Title: TG 18:1_27:1_18:2

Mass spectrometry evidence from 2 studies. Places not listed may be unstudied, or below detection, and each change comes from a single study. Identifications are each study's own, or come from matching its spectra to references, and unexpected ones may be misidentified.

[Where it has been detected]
• MIA PaCa-2 cells (Homo sapiens) — 1 study
• PANC-1 cells (Homo sapiens) — 1 study
• adipose tissue (Mus musculus) — 1 study